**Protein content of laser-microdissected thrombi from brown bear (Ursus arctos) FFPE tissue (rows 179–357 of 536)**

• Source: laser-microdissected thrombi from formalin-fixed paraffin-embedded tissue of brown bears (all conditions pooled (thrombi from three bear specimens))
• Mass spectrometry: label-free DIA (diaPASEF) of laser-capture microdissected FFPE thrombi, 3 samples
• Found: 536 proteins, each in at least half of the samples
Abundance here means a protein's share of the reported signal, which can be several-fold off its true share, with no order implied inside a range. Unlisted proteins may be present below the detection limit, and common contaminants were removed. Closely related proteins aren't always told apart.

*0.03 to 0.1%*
• ACTN1 (alpha-actinin-1 isoform X4)
• ADK (adenosine kinase isoform X5)
• ALDH9A1 (4-trimethylaminobutyraldehyde dehydrogenase)
• ALOX15 (arachidonate 15-lipoxygenase)
• APOC1 (apolipoprotein C-I)
• ARPC4 (Actin-related protein 2/3 complex subunit 4)
• C6 (complement component C6)
• CAPG (macrophage-capping protein)
• CAPNS1 (calpain small subunit 1)
• CAPZA2 (F-actin-capping protein subunit alpha)
• CCT8 (T-complex protein 1 subunit theta isoform X1)
• CDH13 (cadherin-13 isoform X1)
• CFH (complement factor H isoform X3)
• CTSG (cathepsin G)
• DPYSL2 (dihydropyrimidinase-related protein 2)
• EEF1G (elongation factor 1-gamma)
• EEF2 (elongation factor 2)
• FLNB (filamin-B isoform X1)
• FTH1 (Ferritin)
• FTL (Ferritin)
• GC (vitamin D-binding protein)
• GNB1 (guanine nucleotide-binding protein G(I)/G(S)/G(T) subunit beta-1)
• GPI (Glucose-6-phosphate isomerase)
• HAGH (hydroxyacylglutathione hydrolase, mitochondrial)
• HBQ1 (hemoglobin subunit theta-1 isoform X2)
• HEBP1 (heme-binding protein 1 isoform X1)
• HNRNPA1 (heterogeneous nuclear ribonucleoprotein A1 isoform X2)
• HNRNPH1 (heterogeneous nuclear ribonucleoprotein H2)
• HNRNPK (heterogeneous nuclear ribonucleoprotein K isoform X3)
• HNRNPU (heterogeneous nuclear ribonucleoprotein U isoform X2)
• HPCAL1 (hippocalcin-like protein 1)
• HSP90AB1 (heat shock protein HSP 90-beta)
• ITIH1 (inter-alpha-trypsin inhibitor heavy chain H1)
• JUP (junction plakoglobin)
• LAMP1 (lysosome-associated membrane glycoprotein 1)
• LGALS9 (Galectin)
• LOC113244886 (glutathione S-transferase Mu 4-like)
• LOC113246604 (Serum amyloid A protein)
• LOC113252869 (14-3-3 protein zeta/delta)
• LOC113253249 (myosin regulatory light polypeptide 9 isoform X1)
• LOC113257773 (Histone H2A)
• LOC113258085 (pregnancy zone protein-like)
• LOC113261754 (Core histone macro-H2A)
• LOC113270472 (protein DDI1 homolog 2 isoform X4)
• LXN (latexin)
• MDH2 (Malate dehydrogenase)
• MPO (myeloperoxidase)
• MSN (moesin)
• NCL (nucleolin)
• NME2 (Nucleoside diphosphate kinase)
• PCMT1 (Protein-L-isoaspartate O-methyltransferase)
• PDLIM1 (PDZ and LIM domain protein 1)
• PGD (6-phosphogluconate dehydrogenase, decarboxylating)
• PGLS (6-phosphogluconolactonase)
• PRDX6 (Peroxiredoxin)
• PSMA5 (Proteasome subunit alpha type)
• PSMA7 (Proteasome subunit alpha type)
• PSMB1 (Proteasome subunit beta)
• PSMB2 (Proteasome subunit beta)
• PSMB6 (Proteasome subunit beta)
• PSMD5 (26S proteasome non-ATPase regulatory subunit 5 isoform X2)
• PSMD6 (26S proteasome non-ATPase regulatory subunit 6)
• PSME1 (proteasome activator complex subunit 1)
• QDPR (dihydropteridine reductase)
• RAC1 (ras-related C3 botulinum toxin substrate 1)
• RACK1 (receptor of activated protein C kinase 1)
• RAP1B (ras-related protein Rap-1b)
• RNF123 (E3 ubiquitin-protein ligase RNF123 isoform X1)
• RPL13 (60S ribosomal protein L13)
• RPL15 (Ribosomal protein L15)
• RPL23A (60S ribosomal protein L23a)
• RPL31 (60S ribosomal protein L31 isoform X2)
• RPL32 (60S ribosomal protein L32)
• RPL4 (60S ribosomal protein L4)
• RPL7 (60S ribosomal protein L7)
• RPL8 (60S ribosomal protein L8)
• RPS16 (40S ribosomal protein S16 isoform X2)
• RPS2 (40S ribosomal protein S2)
• RPS20 (40S ribosomal protein S20)
• RPS23 (40S ribosomal protein S23)
• RPS25 (40S ribosomal protein S25)
• RPS3 (40S ribosomal protein S3)
• RPS4X (40S ribosomal protein S4)
• RPS9 (40S ribosomal protein S9)
• S100A8 (Protein S100)
• S100A9 (Protein S100)
• SERPINF2 (alpha-2-antiplasmin isoform X1)
• SLC25A31 (ADP/ATP translocase 2)
• SORD (sorbitol dehydrogenase)
• SPR (sepiapterin reductase)
• STIP1 (stress-induced-phosphoprotein 1)
• TALDO1 (Transaldolase)
• TCP1 (T-complex protein 1 subunit alpha)
• THBS1 (thrombospondin-1)
• TTLL12 (tubulin--tyrosine ligase-like protein 12 isoform X2)
• TUFM (Elongation factor Tu)
• UBA1 (ubiquitin-like modifier-activating enzyme 1)
• UBE2N (ubiquitin-conjugating enzyme E2 N)
• VAT1 (synaptic vesicle membrane protein VAT-1 homolog)
• VTN (vitronectin)

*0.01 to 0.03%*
• A1BG (alpha-1B-glycoprotein)
• ACAA2 (3-ketoacyl-CoA thiolase, mitochondrial)
• ACO2 (Aconitate hydratase, mitochondrial)
• AHNAK (neuroblast differentiation-associated protein AHNAK isoform X1)
• AK1 (Adenylate kinase isoenzyme 1)
• ANXA6 (Annexin)
• APOH (beta-2-glycoprotein 1)
• ATP6V1A (V-type proton ATPase catalytic subunit A)
• AVIL (advillin isoform X2)
• C1S (complement C1s subcomponent)
• CALR (Calreticulin)
• CCT6A (T-complex protein 1 subunit zeta-2)
• CFB (complement factor B)
• CORO1A (Coronin)
• CP (ceruloplasmin isoform X1)
• CPNE3 (copine-3)
• CPS1 (carbamoyl-phosphate synthase [ammonia], mitochondrial)
• CSTB (cystatin-B)
• DLST (dihydrolipoyllysine-residue succinyltransferase component of 2-oxoglutarate dehydrogenase complex, mitochondrial)
• ECM1 (extracellular matrix protein 1)
• ESD (S-formylglutathione hydrolase)
• FABP5 (fatty acid-binding protein 5 isoform X2)
• FBN1 (fibrillin-1)
• FETUB (fetuin-B)
• GCLC (glutamate--cysteine ligase catalytic subunit)
• GNAI2 (guanine nucleotide-binding protein G(I) subunit alpha-2)
• HADHB (trifunctional enzyme subunit beta, mitochondrial isoform X2)
• HMBS (porphobilinogen deaminase isoform X1)
• HNRNPD (heterogeneous nuclear ribonucleoprotein D0 isoform X3)
• HSPD1 (60 kDa heat shock protein, mitochondrial)
• IDH1 (Isocitrate dehydrogenase)
• ILK (integrin-linked protein kinase)
• IQGAP1 (ras GTPase-activating-like protein IQGAP1)
• ITGA1 (integrin alpha-1)
• ITGA2B (integrin alpha-IIb)
• ITGB3 (Integrin beta)
• ITIH2 (inter-alpha-trypsin inhibitor heavy chain H2)
• KRT7 (keratin, type II cytoskeletal 7)
• LCP1 (plastin-2)
• LTF (lactotransferrin)
• MPIG6B (megakaryocyte and platelet inhibitory receptor G6b isoform X3)
• MYH11 (myosin-11 isoform X3)
• NAP1L4 (nucleosome assembly protein 1-like 4 isoform X2)
• PDIA6 (protein disulfide-isomerase A6)
• PFKM (ATP-dependent 6-phosphofructokinase)
• PITHD1 (PITH domain-containing protein 1 isoform X1)
• PRDX5 (Peroxiredoxin)
• PROS1 (vitamin K-dependent protein S)
• PSMA1 (Proteasome subunit alpha type)
• PSMB4 (Proteasome subunit beta)
• PSMB7 (Proteasome subunit beta)
• PSMC2 (26S proteasome regulatory subunit 7)
• PSMC3 (26S proteasome regulatory subunit 6A isoform X1)
• PSMC5 (26S proteasome regulatory subunit 8 isoform X2)
• PSMD11 (26S proteasome non-ATPase regulatory subunit 11 isoform X1)
• PSMD2 (26S proteasome non-ATPase regulatory subunit 2)
• PSMF1 (proteasome inhibitor PI31 subunit)
• RANBP1 (ran-specific GTPase-activating protein isoform X2)
• RBP4 (Retinol-binding protein)
• RHOA (transforming protein RhoA)
• RPL18 (60S ribosomal protein L18)
• RPL26 (60S ribosomal protein L26)
• RPL27 (60S ribosomal protein L27)
• RPL35 (60S ribosomal protein L35)
• RPS11 (40S ribosomal protein S11)
• RPS13 (40S ribosomal protein S13)
• RPS18 (40S ribosomal protein S18 isoform X1)
• RPSA (40S ribosomal protein SA)
• S100A14 (protein S100-A14)
• S100A4 (Protein S100)
• SERPING1 (plasma protease C1 inhibitor)
• SPTBN1 (Spectrin beta chain)
• TMOD1 (tropomodulin-1)
• TUBB1 (Tubulin beta chain)
• UBAC1 (ubiquitin-associated domain-containing protein 1)
• UBE2O ((E3-independent) E2 ubiquitin-conjugating enzyme)
• Urar-U (MHC class I antigen)
• USP14 (Ubiquitin carboxyl-terminal hydrolase)
• XDH (xanthine dehydrogenase/oxidase)